## GM14292p (Dmel\CG11444), Drosophila melanogaster [Q9W4J4]

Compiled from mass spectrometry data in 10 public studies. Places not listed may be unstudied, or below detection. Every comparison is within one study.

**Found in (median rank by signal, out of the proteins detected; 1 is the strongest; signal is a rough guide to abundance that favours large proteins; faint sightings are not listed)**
- S2R+ cells | rank 1400 of 4200 (1 study)
- testis | rank 1700 of 5700 (1 study)
- head | rank 2100 of 5300 (3 studies, 1400 to 3100)
- prepupa | rank 4400 of 6900 (1 study)

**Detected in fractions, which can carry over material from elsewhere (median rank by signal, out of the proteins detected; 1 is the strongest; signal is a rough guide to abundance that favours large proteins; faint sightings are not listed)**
- L2-4 cells, final pellet | rank 100 of 3300 (1 study)
- L2-4 cells, cytoplasm | rank 670 of 3300 (1 study)
- L2-4 cells, soluble nuclear extract | rank 720 of 3800 (1 study)
- L2-4 cells, chromatin | rank 750 of 3400 (1 study)
- L2-4 cells, membranes | rank 810 of 3900 (1 study)

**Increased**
- salm knockdown vs wild type [indirect flight muscles of adult Drosophila melanogaster]: 1.9x (n=2)

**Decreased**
- POLγ exonuclease-deficient mtDNA mutator vs tamas wild-type control [fat body of third instar Drosophila melanogaster larvae]: 1.7x (n=4)

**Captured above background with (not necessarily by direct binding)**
- cytosolic V5-TurboID vs lacZ without TurboID [NeutrAvidin pull-downs of biotinylated proteins from fat body of Drosophila melanogaster larvae 0 h after wing imaginal disc ablation]: 3.9x (n=3)

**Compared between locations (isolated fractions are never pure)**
- jump muscle vs flight muscle [Drosophila melanogaster]: 1.8x higher (n=2)